== Homo sapiens MUC2 (Mucin-2) ==

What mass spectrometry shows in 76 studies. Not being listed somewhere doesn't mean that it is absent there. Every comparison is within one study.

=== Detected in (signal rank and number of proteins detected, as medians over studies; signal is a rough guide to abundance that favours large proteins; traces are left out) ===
- colon mucosa	no. 12 of 3300 (3 studies, 10 to 58)
- terminal ileum	no. 14 of 1500 (1 study)
- ileum	no. 22 of 3500 (1 study)
- ileal surface epithelium	no. 16 of 1100 (1 study)
- gut microbiome (microbial community with Homo sapiens)	no. 17 of 790 (1 study)
- colon goblet cells	no. 60 of 6800 (1 study)
- distal colon	no. 31 of 1600 (1 study)
- stool microbiome (microbial community with Homo sapiens)	no. 24 of 720 (1 study)
- proximal colon	no. 39 of 1600 (1 study)
- feces (microbial community with Homo sapiens)	no. 23 of 500 (4 studies, 6 to 48)
- transplanted colon organoids	no. 74 of 4700 (1 study)
- colon	no. 60 of 2700 (9 studies, middle half 55 to 74)
- ascending colon	no. 57 of 2300 (1 study)
- stool	no. 39 of 370 (1 study)
- LS180 cells	no. 260 of 11000 (1 study)
- colorectal tumor	no. 180 of 4000 (5 studies, 76 to 950)
- feces	no. 72 of 610 (1 study)
- municipal wastewater influent (microbial community with Homo sapiens)	no. 290 of 9000 (1 study)
- patient-derived tumoroids	no. 300 of 6600 (1 study)
- colorectal adenoma	no. 350 of 5200 (2 studies, 230 to 460)
- rectal cancer	no. 350 of 4000 (1 study)
- intestine	no. 320 of 2400 (2 studies, 180 to 460)
- small intestine epithelium	no. 210 of 890 (1 study)
- colon organoids	no. 750 of 7500 (1 study)
- jejunal mucosa	no. 720 of 6400 (1 study)
- bronchoalveolar lavage fluid	no. 660 of 2000 (1 study)
- choroid plexus organoids	no. 1200 of 6300 (1 study)
- appendix	no. 810 of 2000 (1 study)
- 3D intestinal model	no. 650 of 1100 (1 study)
- amniotic fluid cells	no. 850 of 1800 (3 studies, 780 to 1000)
- 3D intestinal model (Homo sapiens with Entamoeba histolytica)	no. 790 of 1200 (1 study)
- jejunal enterocytes	no. 1800 of 6200 (1 study)
- duodenum	no. 820 of 1300 (2 studies, 750 to 890)
- colon submucosa/wall	no. 1300 of 3000 (1 study)
- esophagus	no. 1600 of 4600 (2 studies, 1300 to 1900)
- gastric cancer cell lines	no. 2300 of 7500 (1 study)
- prostate cancer organoids	no. 2300 of 7100 (1 study)
- sperm	no. 2100 of 5000 (3 studies, 990 to 2200)
- pancreatic stroma	no. 2200 of 5300 (1 study)
- urinary bladder	no. 2400 of 4600 (1 study)
- prostate	no. 3100 of 4700 (2 studies, 1700 to 4400)
- LPS141 cells	no. 3700 of 6600 (1 study)
- HCT116 cells	no. 4900 of 11000 (1 study)
- liver metastasis	no. 4000 of 7000 (1 study)
- mammary xenograft tumor (Homo sapiens with Mus musculus)	no. 4400 of 8100 (1 study)
- exocrine pancreas parenchyma	no. 3900 of 5900 (1 study)
- HEK293 cells	no. 5300 of 11000 (1 study)
- Huh7 cells	no. 5400 of 11000 (1 study)
- HT-29 cells	no. 5100 of 9400 (2 studies, 4100 to 6100)
- MDA-MB-468 cells	no. 6400 of 11000 (1 study)

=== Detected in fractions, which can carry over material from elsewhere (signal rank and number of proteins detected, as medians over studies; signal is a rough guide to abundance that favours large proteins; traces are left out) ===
- wastewater, soluble fraction (Homo sapiens with Sus scrofa with Gallus gallus with Bos taurus with Rattus norvegicus with Mus musculus)	no. 18 of 620 (1 study)
- feces, insoluble pellet (microbial community with Homo sapiens)	no. 18 of 67 (1 study)
- appendix, lysosome-enriched fraction	no. 200 of 2100 (1 study)
- BxPC-3 cells, culture medium	no. 230 of 2600 (1 study)
- colorectal cancer organoids, culture medium	no. 380 of 3700 (1 study)
- PC-3 cells, extracellular vesicles	no. 190 of 670 (1 study)
- amniotic fluid, extracellular vesicles	no. 420 of 2600 (2 studies, 180 to 670)

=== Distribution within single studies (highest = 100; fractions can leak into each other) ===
- HCC1419 cells 100, BT-20 cells 9, HCC38 cells 8, HCC1143 cells 7, down to T47D cells 5
- terminal ileum 100, distal colon 44, proximal colon 32

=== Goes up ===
- term vs second trimester gestation, in extracellular vesicles isolated from human amniotic fluid: 2.7× (n=6)
- differentiated cells vs stem cells, in differentiated epithelial cells of human colon organoids grown in vitro vs stem cells of human colon organoids grown in vitro: 2.4× (n=3)
- goblet cells vs stem cells, in goblet cells of human colon organoids grown in vitro vs stem cells of human colon organoids grown in vitro: 4.5× (n=3)
- basal-out suspension culture vs Matrigel culture, both in differentiation medium for 6 days, in human jejunal enteroids derived from adult stem cells: 84× (n=4)
- signet ring carcinoma cells vs non-cancerous epithelial cells, in laser-microdissected cells from formalin-fixed prostate tissue of a patient with signet ring cell carcinoma: 87× (n=3)
- olaparib plus abiraterone vs olaparib alone (24 h), in patient-derived organoids from metastatic prostate cancer (line B110L): 1.5× (n=2)
- April vs December sampling, in 0.2 µm-filtered soluble fraction of 24-h composite wastewater from the inlets of 10 wastewater treatment plants in Catalonia: 1.7× (n=10)

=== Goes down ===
- colon tumour vs non-tumour mucosa, in extracellular vesicles isolated from the interstitium of human colon tissue: 8.8× (n=10)
- primary colorectal cancer tumour vs normal colon tissue, in formalin-fixed paraffin-embedded tissue from colorectal cancer patients: 5.9× (n=16)
- primary colorectal carcinoma vs normal adjacent mucosa, in colon tissue of patients with metastatic colorectal cancer: 52× (n=4)
- colorectal cancer tumor vs adjacent normal tissue, in colon tissue from colorectal cancer patients: 2.9× (n=45)
- colorectal cancer vs adenoma, in colorectal carcinoma tissue vs colorectal adenoma tissue: 3.4× (n=30)

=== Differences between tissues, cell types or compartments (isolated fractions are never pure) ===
- heavy EVs vs small EVs, in conditioned medium of human DiFi colorectal cancer cells grown in a 3D hollow-fiber bioreactor: quantified only in Small EVs (n=4)
- non-vesicular fraction vs small EVs, in conditioned medium of human DiFi colorectal cancer cells grown in a 3D hollow-fiber bioreactor: quantified only in Small EVs (n=4)